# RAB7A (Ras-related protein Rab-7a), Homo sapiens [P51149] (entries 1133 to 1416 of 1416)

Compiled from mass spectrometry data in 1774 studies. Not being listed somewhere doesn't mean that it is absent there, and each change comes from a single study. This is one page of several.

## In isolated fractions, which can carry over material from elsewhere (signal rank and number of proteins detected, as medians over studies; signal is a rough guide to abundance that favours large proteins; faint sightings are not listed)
- middle frontal gyrus, membranes  #290 of 1700 (1 study)
- regulatory T cells, extracellular vesicles  #210 of 840 (1 study)
- gastric mucus, mucus  #230 of 970 (1 study)
- KE-37 cells, centrosomes  #400 of 3000 (1 study)
- OVCAR-8 cells, cell surface  #270 of 1300 (1 study)
- L363 cells, cell surface  #400 of 3000 (1 study)
- 16HBE14o- cells, microvesicles (Homo sapiens with Mycobacteroides abscessus)  #500 of 4500 (1 study)
- spinal cord, insoluble fraction  #200 of 690 (1 study)
- SW480 cells, culture medium  #450 of 3700 (2 studies, 430 to 480)
- RL95-2 cells, extracellular vesicles  #280 of 1400 (1 study)
- SiHa cells, cytoplasm  #350 of 2200 (1 study)
- brain microvascular endothelial cells, extracellular vesicles  #300 of 1500 (3 studies, 230 to 460)
- COLO 205 cells, extracellular vesicles  #350 of 2100 (1 study)
- A431 cells, culture medium  #260 of 1100 (1 study)
- RPE1 cells, chromatin  #520 of 4600 (1 study)
- bronchial epithelial cells, mucus  #490 of 4000 (1 study)
- natural killer cells, extracellular vesicles  #210 of 700 (1 study)
- BxPC-3 cells, culture medium  #400 of 2600 (1 study)
- HEK293 cells, nucleoplasm  #480 of 3700 (2 studies, 320 to 640)
- MCF7 cells, nucleus  #250 of 980 (1 study)
- iPSC-derived cortical neurons, insoluble fraction  #450 of 3200 (1 study)
- hippocampus, lysis buffer extract  #530 of 4300 (1 study)
- appendix, lysosome-enriched fraction  #380 of 2100 (1 study)
- cancer-associated myofibroblasts, culture medium  #260 of 1000 (1 study)
- Caco-2 cells, culture medium  #380 of 2100 (2 studies, 330 to 420)
- cerebral organoids, extracellular vesicles  #300 of 1300 (1 study)
- iPSC-derived cardiac fibroblast matrix, decellularized extracellular matrix  #640 of 5700 (1 study)
- ASC52telo cells, extracellular vesicles  #510 of 3700 (1 study)
- BLaER1 cells, chromatin  #590 of 4800 (1 study)
- brain, total lysate  #280 of 1100 (1 study)
- lung fibroblasts, extracellular matrix  #250 of 850 (1 study)
- lung, extracellular vesicles  #370 of 1800 (1 study)
- HepG2 cells, mitochondria  #360 of 1700 (1 study)
- KBM-7 cells, chromatin  #500 of 3200 (1 study)
- AC16 cells, extracellular vesicles  #390 of 2000 (1 study)
- nasal epithelial cells, mucus  #550 of 4000 (1 study)
- C-33 A cells, cytoplasm  #420 of 2300 (1 study)
- fibroblasts, culture medium  #320 of 1300 (1 study)
- frontal cortex, sarkosyl-insoluble fraction  #410 of 2100 (1 study)
- HUVEC, culture medium  #490 of 3100 (1 study)
- red blood cells, membranes  #290 of 1100 (1 study)
- fibroblasts, nucleus  #730 of 6600 (1 study)
- bone marrow, extracellular vesicles  #280 of 950 (1 study)
- AGS cells, extracellular vesicles (Homo sapiens with Helicobacter pylori)  #360 of 1600 (1 study)
- fibroblasts, nucleus (Homo sapiens with Murine respirovirus)  #750 of 6600 (1 study)
- pancreatic cancer cell lines, culture medium  #500 of 2900 (2 studies, 440 to 560)
- frontal cortex, high-speed pellet  #300 of 1100 (1 study)
- BEAS-2B cells, nucleus  #560 of 3600 (1 study)
- substantia nigra, synaptosomes  #300 of 1100 (1 study)
- NCI-H2081 cells, culture medium  #360 of 1400 (1 study)
- PANC-1 cells, culture medium  #390 of 1600 (1 study)
- Huh7 cells, polysomes  #320 of 1100 (1 study)
- HNSCC cell lines, culture medium  #530 of 3000 (1 study)
- EBV B lymphoblastoid cells, cell surface  #530 of 2700 (1 study)
- myeloma plasma cells, cell surface  #460 of 2000 (1 study)
- JEG-3 cells, extracellular vesicles  #410 of 1600 (1 study)
- BV-173 cells, cell surface  #510 of 2500 (1 study)
- SU-DHL-5 cells, chromatin  #610 of 3400 (1 study)
- aorta, whole extract  #470 of 2000 (1 study)
- MDA-MB-231 cells, sheddome supernatant  #490 of 2100 (1 study)
- U2OS cells, nucleus  #590 of 3100 (1 study)
- HCT116 cells, cytoplasm  #590 of 3000 (2 studies, 390 to 780)
- U937 cells, culture medium  #500 of 2100 (1 study)
- cancer-associated fibroblasts, culture medium  #700 of 4100 (1 study)
- K562 cells, NP-40-soluble fraction  #800 of 5400 (1 study)
- cerebral cortex, sarkosyl-insoluble fraction  #470 of 1800 (1 study)
- skin, amyloid fibril extract  #470 of 1900 (1 study)
- pancreatic stellate cells, culture medium  #510 of 2100 (1 study)
- HEK293T cells, culture medium  #440 of 1600 (1 study)
- RPMI 8226 cells, cell surface  #610 of 2900 (2 studies, 540 to 670)
- 3D bone model, culture medium  #550 of 2300 (1 study)
- liver, low-speed pellet  #690 of 3600 (1 study)
- BEL-1 cells, cell surface  #560 of 2300 (1 study)
- HEK293T cells, FUS droplets  #570 of 2400 (1 study)
- colorectal cancer cell lines, culture medium  #740 of 4100 (1 study)
- MIA PaCa-2 cells, soluble fraction  #530 of 2000 (1 study)
- REH cells, cell surface  #570 of 2300 (1 study)
- AMO-1 cells, cell surface  #640 of 2800 (2 studies, 310 to 960)
- SH-SY5Y cells, cell surface  #580 of 2300 (1 study)
- aorta, heparin cation exchange peak  #520 of 1900 (1 study)
- RS4;11 cells, cell surface  #620 of 2600 (1 study)
- MIA PaCa-2 cells, culture medium  #620 of 2500 (1 study)
- mesenchymal stromal cells, extracellular vesicles  #570 of 2200 (1 study)
- myotubes, culture medium  #610 of 2500 (1 study)
- colorectal cancer organoids, culture medium  #750 of 3700 (1 study)
- lung cancer cell lines, culture medium  #810 of 4100 (1 study)
- MEG-01 cells, secretome  #610 of 2300 (1 study)
- MDA-MB-231 cells, cytosol  #820 of 4200 (1 study)
- angular gyrus, sarkosyl-insoluble fraction  #1100 of 7500 (1 study)
- pancreatic ductal adenocarcinoma cells, secretome  #710 of 3100 (1 study)
- Jurkat cells, nucleus  #560 of 1900 (1 study)
- RPE1 cells, DNA-protein cross-links  #610 of 2200 (1 study)
- HEK293 cells, culture medium  #670 of 2500 (1 study)
- HBEC34-KT cells, culture medium  #940 of 5000 (1 study)
- MDA-MB-231 cells, culture medium  #710 of 2800 (2 studies, 700 to 710)
- iPSC-derived astrocytes, culture medium  #750 of 3100 (1 study)
- KOPN-8 cells, cell surface  #640 of 2100 (1 study)
- KM12L4a cells, culture medium  #720 of 2700 (1 study)
- MDA-MB-468 cells, culture medium  #710 of 2400 (1 study)
- SUP-B15 cells, cell surface  #700 of 2300 (1 study)
- foreskin fibroblasts, nucleus  #980 of 4500 (1 study)
- HEK293F cells, nucleus  #1100 of 5100 (1 study)
- hippocampus, RIPA buffer extract  #1000 of 4200 (1 study)
- naive pluripotent stem cells, chromatin  #1300 of 5600 (1 study)
- plasma cells, cell surface  #1000 of 3500 (1 study)
- fibroblasts, cytosol  #1500 of 6100 (1 study)
- fibroblasts, cytosol (Homo sapiens with Murine respirovirus)  #1500 of 5900 (1 study)

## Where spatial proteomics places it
- endoplasmic reticulum (UniProt gives cytoplasmic vesicle and phagosome membrane)  MRC-5 cells, liver, THP-1 cells, A549 cells
- plasma membrane (UniProt gives cytoplasmic vesicle and phagosome membrane)  U2OS cells, SGBS adipocytes, SGBS preadipocytes

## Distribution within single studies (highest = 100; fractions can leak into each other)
- cortical neurons 100, neural progenitor cells 60, induced pluripotent stem cells 49
- foreskin fibroblasts 100, embryoid bodies 32, induced pluripotent stem cells 31
- HT-29 cells 100, RKO cells 52, induced pluripotent stem cells 47
- foreskin fibroblasts 100, embryoid bodies 48, embryonic stem cells 43
- foreskin fibroblasts 100, embryoid bodies 60, embryonic stem cells 48
- PL-21 cells 100, MM1 cells 85, THP-1 cells 84, HEL92.1.7 cells 84, down to HL-60 cells 41
- SK-MEL-3 cells 100, SK-MEL-1 cells 100, G-361 cells 90, SH-4 cells 82, down to A375 cells 36
- KYSE-270 cells 100, COR-L24 cells 61, SU.86.86 cells 54, TT cells 47
- PL45 cells 100, Hs 766T cells 73, AsPC-1 cells 64, MIA PaCa-2 cells 38
- foreskin fibroblasts 100, 2102Ep cells 48, embryonic stem cells 44
- fractions of trophectoderm stem cells: extracellular vesicles 100, nanovesicles 67, whole 45
- CAL-33 cells 100, SK-N-AS cells 79, Jurkat cells 51, HEK293T cells 38
- Huh7 cells 100, HuH-6 cells 91, SNU-387 cells 84, PLC/PRF/5 cells 73, down to HLE cells 48
- A431 cells 100, SK-MEL-2 cells 81, BLM cells 57, SK-MEL-147 cells 52, down to K562 cells 32
- SW1990 cells 100, Panc 10.05 cells 90, HPAC cells 74, PANC-1 cells 64, down to AsPC-1 cells 39
- Huh7 cells 100, Huh-6 cells 91, SNU-387 cells 83, PLC/PRF/5 cells 72, down to HLE cells 48
- NIH:OVCAR-3 cells 100, ES-2 cells 65, JHOC-5 cells 57, OVSAHO cells 55, down to IGROV1 cells 24
- bone marrow reticulocytes 100, reticulocytes 32, red blood cells 30
- gastric tumor tissue 100, gastric tumor stroma 47, gastric tumor tissue immune cells 44
- NOMO-1 cells 100, MOLM-16 cells 52, K562 cells 33
- fractions of HEK293T cells: REEP5-positive ER membrane vesicles 100, microsomes 17, whole 6
- fractions of HEK293T cells: SEC61b-positive ER membrane vesicles 100, microsomes 31, whole 12
- fractions of aorta: whole extract 100, heparin cation exchange peak 77, anion exchange late peak 36
- fractions of MDA-MB-231 cells: small extracellular vesicles 100, large extracellular vesicles 54, blebbisomes 40, motile vesicles 21

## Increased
- human A549 lung carcinoma cells (lysate) | actinomycin D + nutlin-3a vs untreated | 1.8x (n=3)
- human ASC/TERT1 adipose-derived mesenchymal stem cells carrying an empty vector | osteogenic induction for 14 days vs growth medium (day 0), mock control cells | 1.7x (n=3)
- human bone marrow reticulocytes vs human circulating reticulocytes isolated from peripheral blood | bone marrow (immature) reticulocytes vs circulating reticulocytes | 2.7x (n=4)
- engineered cardiac microtissues from human embryonic stem cell-derived cardiomyocytes and fibroblasts | hESC-macrophage engraftment vs no macrophages, day 3 | 2x (n=7)
- engineered cardiac microtissues from human embryonic stem cell-derived cardiomyocytes and fibroblasts | hESC-macrophage engraftment vs no macrophages, day 14 | 2x (n=9)
- primary chronic lymphocytic leukemia B cells from peripheral blood of patients, cultured ex vivo | 96 h after BCR stimulation vs before stimulation | 1.6x (n=6)
- primary human coronary artery endothelial cells cultured for 7 days | 1% O2 vs 20% O2 for 7 days | 2.6x (n=5)
- cortical neurons differentiated from human induced pluripotent stem cells vs neural progenitor cells differentiated from human induced pluripotent stem cells | neurons vs neural progenitor cells | 1.6x (n=6)
- 10-week cortical organoids differentiated from human induced pluripotent stem cells vs human induced pluripotent stem cells (UCLiOO017-A-1 line) | cortical organoids (IDMA medium) vs undifferentiated iPSCs | 2x (n=3)
- 10-week cortical organoids differentiated from human induced pluripotent stem cells vs human induced pluripotent stem cells (UCLiOO017-A-1 line) | cortical organoids (BrainPhys medium) vs undifferentiated iPSCs | 2.8x (n=3)
- cultured human cells (FamC set) | Torin plus ATR inhibitor vs Torin alone | 1.9x (n=4)
- cultured human cells (FamB set) | Torin plus ATR inhibitor vs Torin alone | 1.7x (n=4)
- human neocortex-derived neuroepithelial stem cell cultures | 60 days of differentiation vs undifferentiated stem cells | 1.7x (n=3)
- human neocortex-derived neuroepithelial stem cell cultures | 90 days of differentiation vs undifferentiated stem cells | 1.8x (n=3)
- human neocortex-derived neuroepithelial stem cell cultures | 120 days of differentiation vs undifferentiated stem cells | 1.9x (n=2)
- pan-cytokeratin-positive keratinocytes laser-microdissected from FFPE skin biopsies of people | toxic epidermal necrolysis vs healthy skin | 1.7x (n=5)
- human Hap1 cells | chloroquine vs untreated | 1.3x (n=2)
- urea-soluble insoluble fraction of human HEK293 cells transfected with huntingtin exon 1 constructs | Httex1 72Q vs Httex1 16Q | 3.2x (n=3)
- human HEK293 wild-type cells | hypoxia (1% O2, 1 week) vs normoxia (21% O2) | 1.9x (n=3)
- human HEK293T cells | MG132 vs DMSO in complete medium | 3.2x (n=4)
- human HEK293T cells | MG132 vs DMSO in cysteine-free medium | 4.5x (n=4)
- human HEK293T cells | MLN4924 vs DMSO in cysteine-free medium | 1.7x (n=4)
- human HMC3 microglial cells | narciclasine (24 h) vs DMSO | 1.5x (n=3)
- human HMC3 microglial cells | Torin2 (24 h) vs DMSO | 2.1x (n=3)
- human HT-1080 fibrosarcoma cells | elesclomol with CuCl2 vs vehicle (DMSO) | 1.3x (n=3)
- human hiPSC-derived Ngn2-induced neurons vs human hiPSCs | Ngn2-induced neurons (18 days) vs hiPSCs | 2.4x (n=2)
- H9 human embryonic stem cells differentiating into induced neurons by NGN2 induction | day 10 vs day 0 of neuronal differentiation | 1.5x (n=2)
- H9 human embryonic stem cells differentiating into induced neurons by NGN2 induction | day 12 vs day 0 of neuronal differentiation | 1.6x (n=2)
- human iPSC-derived NGN2-induced glial-free excitatory neurons (igNeurons) differentiated from iPSCs | 9 days of differentiation vs undifferentiated iPSCs | 2.3x (n=3)
- human iPSC-derived NGN2-induced glial-free excitatory neurons (igNeurons) differentiated from iPSCs | day 40 neurons vs undifferentiated iPSCs | 2.8x (n=3)
- human iPSC-derived cells carrying doxycycline-inducible NGN2, cultured feeder-free | day 7 of neuronal induction vs undifferentiated iPSCs | 1.5x (n=3)
- human iPSC-derived cells carrying doxycycline-inducible NGN2, cultured feeder-free | day 14 of neuronal induction vs undifferentiated iPSCs | 1.6x (n=3)
- human iPSC-derived cardiomyocytes | day 60 vs day 5 of maturation, cTnC D65A mutant | 2x (n=3)
- human induced pluripotent stem cells differentiated into keratinocytes in culture | day 17 of differentiation vs day 0 | 1.8x (n=5)
- human KOLF2.1J iPSCs differentiated into neurons in culture | day 7 of neuronal differentiation vs undifferentiated iPSCs | 2x (n=5)
- human KOLF2.1J iPSCs differentiated into neurons in culture | day 10 of neuronal differentiation vs undifferentiated iPSCs | 2.1x (n=5)
- human KOLF2.1J iPSCs differentiated into neurons in culture | day 14 of neuronal differentiation vs undifferentiated iPSCs | 2.4x (n=5)
- human KOLF2.1J iPSCs differentiated into neurons in culture | day 21 of neuronal differentiation vs undifferentiated iPSCs | 2.4x (n=5)
- human KOLF2.1J iPSCs differentiated into neurons in culture | day 28 of neuronal differentiation vs undifferentiated iPSCs | 2.6x (n=5)
- human NGN3-inducible iPSC-derived neurons (NGN3m line) differentiated in culture | day 5 vs day 0 of doxycycline-induced NGN3 differentiation | 2.1x (n=3)
- human NGN3-inducible iPSC-derived neurons (NGN3m line) differentiated in culture | day 5 vs day 3 of doxycycline-induced NGN3 differentiation | 1.9x (n=3)
- human Ff-I01 iPSCs differentiated into hepatocyte-like cells in 2D culture | day 4 of differentiation vs day 0 iPSCs | 1.9x (n=2)
- human Ff-I01 iPSCs differentiated into hepatocyte-like cells in 2D culture | day 7 of differentiation vs day 0 iPSCs | 2.2x (n=3)
- human Ff-I01 iPSCs differentiated into hepatocyte-like cells in 2D culture | day 9 of differentiation vs day 0 iPSCs | 1.8x (n=3)
- human Ff-I01 iPSCs differentiated into hepatocyte-like cells in 2D culture | day 11 of differentiation vs day 0 iPSCs | 2.3x (n=3); this study has 3 more such comparisons
- human JeKo-1 mantle cell lymphoma cells with CRISPR activation | CTL019 CAR-T cells (3 days) vs no CAR-T cells, non-targeting control | 1.5x (n=3)
- chronically BRAF-inhibitor adapted human K029A melanoma cells | pitavastatin (24 h) vs DMSO, in LacZ-expressing cells | 1.4x (n=3)
- lysosomes isolated by Lyso-IP from human K562 CRISPRi cells (total lysosomal extract) | MYLIP knockdown vs non-targeting control | 1.8x (n=3)
- human K562 chronic myeloid leukemia cells and their imatinib-resistant derivative ImR | imatinib-resistant ImR vs parental K562, both drug-free | 1.5x (n=4)
- adjacent non-tumour kidney tissue from patients with chromophobe renal cell carcinoma | chromophobe renal cell carcinoma tumour vs adjacent healthy kidney tissue | 2.2x (n=10)
- human LUHMES cells differentiated towards neurons in culture | day 15 of differentiation vs day 0, wild type | 1.6x (n=3)
- membrane proteins from human lung adenocarcinoma cell lines | CL1-5 cell line vs CL1-0 cell line | 1.7x (n=3)
- monocyte-derived myeloid cells from healthy human blood donors vs monocytes from healthy human blood donors | M1 macrophages vs monocytes | 2.6x (n=3)
- monocyte-derived myeloid cells from healthy human blood donors vs monocytes from healthy human blood donors | M2 macrophages vs monocytes | 1.9x (n=3)
- human MCF10A cells | TGF-β1 (10 days) vs untreated | 1.3x (n=2)
- human MDA-MB-231 breast cancer cells | palbociclib (7 days) vs DMSO, in serum-containing medium | 1.3x (n=2)
- serum-free culture medium of human MDA-MB-231 breast cancer cells | palbociclib (7 days) vs DMSO | 1.5x (n=3)
- human MDA-MB-435 cells | CPYPP (10 µM, 24 h) vs untreated | 1.6x (n=2)
- iPSC-derived neural stem cells from human donors | 3D neurosphere culture vs 2D monolayer culture | 1.8x (n=5)
- formalin-fixed paraffin-embedded pancreas tissue from people | acinar cell carcinoma vs normal | 1.6x (n=9)
- human pancreatic ductal adenocarcinoma cells | JWJ-01-306 (5 days) vs DMSO | 1.7x (n=3)
- pancreatic cells differentiated in vitro from human embryonic stem cell line HUES8 | day 59 duct-like organoids vs day 13 pancreatic progenitors | 1.4x (n=3)
- human ReNcell neural stem cells differentiated into neurons | day 18 vs day 0 of neuronal induction, 2D culture | 1.5x (n=2)
- human ReNcell neural stem cells differentiated into neurons | day 18 vs day 0 of neuronal induction, 3D culture | 1.4x (n=2)
- human RPTEC/TERT1 renal proximal tubular epithelial cells | FLCN knockout vs FLCN wild-type | 1.6x (n=3)
- whole saliva of adults aged 55-64 years | periodontitis vs periodontally healthy | 1.7x (n=15)
- skin biopsies of human volunteers and psoriasis patients | psoriatic lesional skin vs healthy skin | 1.9x (n=5)
- full-thickness skin biopsies from leg wounds of healthy older adults | 7 days after wounding vs 1 day after wounding | 1.5x (n=14)
- sonicate fluid from arthroplasty components removed at revision surgery from people | periprosthetic joint infection vs non-infectious arthroplasty failure | 1.6x (n=24)
- culture supernatant of human THP-1 cells | TNF plus cycloheximide (4 h) vs before treatment | 2.1x (n=4)
- culture supernatant of human THP-1 cells | TNF plus cycloheximide (24 h) vs before treatment | 1.7x (n=4)
- small extracellular vesicles from human triple-negative breast cancer cells | chloroquine vs untreated | 1.4x (n=3)
- tumour interstitial fluid from human skin tumour biopsies | squamous cell carcinoma vs basal cell carcinoma | 1.6x (n=7)
- human U1 promonocytic cells latently infected with HIV-1 | prostratin vs untreated | 1.3x (n=3)
- extracellular vesicles from human U266 multiple myeloma cells vs extracellular vesicles from human MM.1s multiple myeloma cells | U266 EVs vs MM.1s EVs | 2.3x (n=3)
- urine of adult people | CKD stage 3 vs healthy controls | 3.9x (n=6)
- urine of adult people | CKD stage 5 vs healthy controls | 5.2x (n=6)

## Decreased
- extracellular vesicles isolated from the interstitium of human colon tissue | colon tumour vs non-tumour mucosa | 1.6x (n=10)
- conditioned basal media from primary human coronary artery smooth muscle cells | L37AY40A mutant anastellin (30 µM, 24 h) vs untreated | 1.6x (n=3)
- conditioned medium of human DiFi colorectal cancer cells | 3D bioreactor vs 2D plate culture, exomeres | 5.5x (n=3)
- conditioned medium of human DiFi colorectal cancer cells | 3D bioreactor vs 2D plate culture, supermeres | 7.4x (n=3)
- extracellular vesicles from human HEK-293T cells | TSPAN2 overexpression vs CD63 overexpression | 1.5x (n=3)
- hepatic progenitor cells (day 9 of differentiation) derived from human embryonic stem cells | HNF4A DNA-binding domain deletion vs wild type, at day 9 | 1.7x (n=4)
- immature hepatocytes (day 16 of differentiation) derived from human embryonic stem cells | HNF4A DNA-binding domain deletion vs wild type, at day 16 | 2.3x (n=4)
- human HT-29 colorectal adenocarcinoma cells | 25 µM mitragynine (24 h) vs DMSO vehicle | 1.7x (n=5)
- human induced pluripotent stem cells 201B7 vs human dermal fibroblasts HDF1388 in culture | iPSC 201B7 vs parental dermal fibroblasts | 2.2x (n=3)
- human induced pluripotent stem cells differentiated into keratinocytes in culture | passage 0 vs day 17 of differentiation | 1.5x (n=5)
- human K029A melanoma cells | chronic BRAF-inhibitor resistant vs parental, both DMSO-treated | 2.2x (n=3)
- immortalized human KM155C25 skeletal muscle satellite cells | differentiation day 3 (72 h) vs proliferating myoblasts (day -1) | 1.5x (n=3)
- immortalized human KM155C25 skeletal muscle satellite cells | differentiation day 4 (96 h) vs proliferating myoblasts (day -1) | 1.7x (n=3)
- human LNCaP prostate cancer cells vs human RWPE-1 benign prostate epithelial cells | LNCaP prostate cancer cells vs benign RWPE-1 cells, both in MEM | 1.6x (n=3)
- human induced pluripotent stem cell-derived retinal pigment epithelium monolayers | 48 h after enzymatic dissociation vs undissociated monolayer | 1.5x (n=3)
- human pluripotent stem cells differentiating into cerebral organoids | 4 days vs 0 min of differentiation | 1.4x (n=4)

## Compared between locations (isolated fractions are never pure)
- Homo sapiens | embryonal carcinoma cells vs foreskin fibroblasts | 2x lower (n=3)
- Homo sapiens A549 cells | late vs early endosomes, infected without amphotericin B | 2.7x higher (n=3)
- Homo sapiens | primary adipocytes vs stromal vascular fraction | 1.7x higher (n=7)
- guanidine-HCl extracts of thoracic aortic aneurysm tissue from patients | anion exchange late peak vs protein extract | 2.7x lower (n=4)
- Homo sapiens ascites | EV-rich SEC fraction vs bulk protein SEC fraction | 9.6x higher (n=12)
- extracellular vesicles isolated by density gradient from postmortem brain tissue of individuals with Alzheimer's disease | density fraction 4 (endo-lysosomal-enriched EVs) vs fraction 1 (plasma membrane-enriched EVs) | 1.6x lower (n=8)
- extracellular vesicles isolated by density gradient from postmortem brain tissue of individuals with Alzheimer's disease | density fraction 7 (mitochondria-enriched EVs) vs fraction 4 (endo-lysosomal-enriched EVs) | 1.9x lower (n=8)
- Homo sapiens cardiac progenitor cells extracellular vesicles | P1 subpopulation vs unfractionated bulk sEVs | 2x higher (n=4)
- Homo sapiens cardiac progenitor cells extracellular vesicles | P2 subpopulation vs unfractionated bulk sEVs | 1.7x higher (n=4)
- small extracellular vesicles from human cardiac progenitor cell cultures, SEC-separated | P3 vs P2 subpopulation | 2.3x lower (n=4)
- Homo sapiens CD4+ T cells | membrane/organelle fraction vs cytosol, resting cells | 3.7x higher (n=3)
- Homo sapiens | CD8+ T cells vs B cells | 1.5x lower (n=4)
- Homo sapiens cultured cells | nucleus vs cytoplasm in mock-infected cells | 7.9x lower (n=4)
- Homo sapiens | cultured fibroblasts vs cultured keratinocytes | 3.4x lower (n=5)
- conditioned medium of human DiFi colorectal cancer cells | supermeres vs extracellular vesicle pellet, 2D culture | 2.8x lower (n=3)
- conditioned medium of human DiFi colorectal cancer cells | supermeres vs extracellular vesicle pellet, 3D culture | 12x lower (n=3)
- conditioned medium of human DiFi colorectal cancer cells grown in a 3D hollow-fiber bioreactor | non-vesicular fraction vs small EVs | quantified only in Small EVs (n=4)
- Homo sapiens | embryonic stem cells vs foreskin fibroblasts | 2.3x lower (n=3)
- Homo sapiens | fibroblasts vs embryonic stem cells | 2x higher (n=3)
- Homo sapiens | fibroblasts vs iPSCs | 3.1x higher (n=3)
- Homo sapiens | foreskin fibroblasts vs H9 embryonic stem cells | 2.3x higher (n=3)
- Homo sapiens | foreskin fibroblasts vs HS980 embryonic stem cells | 2.1x higher (n=3)
- Homo sapiens foreskin fibroblasts | nuclear vs cytoplasmic fraction, mock-infected | 3.7x lower (n=3)
- Homo sapiens | tumor cell regions vs cancer-associated fibroblast regions | 2.1x higher (n=3)
- Homo sapiens HEK293F cells | nuclear fraction vs cytoplasmic fraction | 3.6x lower (n=4)
- human HEK293T cells expressing cleavable epitope-tagged REEP5 | microsomes vs cell lysate | 2.6x higher (n=3)
- human HEK293T cells expressing cleavable epitope-tagged SEC61b | microsomes vs cell lysate | 2.3x higher (n=3)
- Homo sapiens | HT-29 cells vs iPSCs | 2.1x higher (n=3)
- extracellular vesicles from conditioned medium of human Jurkat cells | 30,000 g pellet vs 10,000 g pellet | 1.5x higher (n=3)
- extracellular vesicles from conditioned medium of human Jurkat cells | 100,000 g pellet vs 10,000 g pellet | 2.2x higher (n=3)
- Homo sapiens | KURAMOCHI vs NIHOVCAR3 cells | 2.1x lower (n=6)
- Homo sapiens | low-density vs normal-density neutrophils, both from G-CSF-treated donors | 1.7x lower (n=6)
- Homo sapiens | MCF-7 vs HEK293 cells | 1.7x higher (n=3)
- extracellular vesicles from human MDA-MB-231 breast cancer cells | MoVes vs small EVs | 4.4x lower (n=3)
- Homo sapiens extracellular vesicles | MDA-MB-453 exosomes vs MCF7 exosomes | 2.2x lower (n=4)
- Homo sapiens | monocytes vs CD8+ T cells | 2.8x higher (n=4)
- serum-free conditioned medium of human MRC5 lung fibroblasts | extracellular vesicle fraction vs soluble factor fraction | 14x higher (n=5)
- Homo sapiens | SCC-25 cells vs HSC-6 cells | 2.2x higher (n=3)
- human SW480 colorectal cancer cells | small extracellular vesicles vs cell lysate | 2.9x higher (n=3)
- human SW480 colorectal cancer cells | large extracellular vesicles vs cell lysate | 2.3x higher (n=3)
- human SW620 colorectal cancer cells | small extracellular vesicles vs cell lysate | 2.4x higher (n=3)
- human SW620 colorectal cancer cells | large extracellular vesicles vs cell lysate | 2.4x higher (n=3)
- Homo sapiens trophectoderm stem cells | extracellular vesicles vs whole cell lysate | 2.4x higher (n=6)

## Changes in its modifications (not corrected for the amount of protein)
- S72 phosphorylation (P51149): human BL-2 Burkitt lymphoma cells | 30 min anti-IgM stimulation vs unstimulated, both with DMSO solvent | 3.2x higher (n=2)
- S72 phosphorylation (P51149): washed blood platelets from healthy adult volunteers | CRP-XL (10 µg/ml, 5 min) vs resting | 3.2x higher (n=5)
- S72 phosphorylation (P51149): human HaCaT cells | 10% serum (10 min) vs untreated | 2x higher (n=4)
- S72 phosphorylation (P51149): human HCT116 cells | Salmonella infection (30 min) vs uninfected | 11x higher (n=3)
- S72 phosphorylation (P51149): human HCT116 cells | Salmonella infection for 2 h vs 30 min | 8.2x lower (n=3)
- S72 phosphorylation (P51149): human MDA-MB-231 breast cancer cells | PPP1R9B knockout vs parental cells | 4x lower (n=3)
- S72 phosphorylation (P51149): human pancreatic ductal adenocarcinoma cells | copanlisib plus subasumstat (24 h) vs vehicle control (24 h) | 2.7x higher (n=3)
- S72 phosphorylation (P51149): human retinal pigment epithelial cells | okadaic acid vs untreated | 4.2x higher (n=3)
- S72 phosphorylation (P51149): human RPE-1 retinal pigment epithelial cells | kinase-dead DYRK1A(K188R)-SFB vs wild-type DYRK1A-SFB overexpression | 1.6x lower (n=4)
- T40 phosphorylation (P51149): human BL-2 Burkitt lymphoma cells | 30 min anti-IgM stimulation vs unstimulated, both with DMSO solvent | 2.6x higher (n=2)
- T58 phosphorylation (P51149): human ML-1 cells | 10% serum (10 min) vs untreated | 3.3x lower (n=4)
- T58 phosphorylation (P51149): human SU-DHL-4 cells | additional 10% serum (10 min) vs untreated | 8.9x lower (n=4)
- Y183 phosphorylation (P51149): human BL-2 Burkitt lymphoma cells | 30 min anti-IgM stimulation vs unstimulated, both with DMSO solvent | 2.3x higher (n=2)
- Y183 phosphorylation (P51149): human K562 chronic myeloid leukemia cells and their imatinib-resistant derivative ImR | imatinib-resistant ImR vs parental K562, both drug-free | 2.5x higher (n=4)
- Y183 tyrosine phosphorylation (P51149): human TMD8 B-cell lymphoma cells expressing analog-sensitive CSK-T266G | 3-IB-PP1 (15 min) vs DMSO | 2.1x higher (n=2)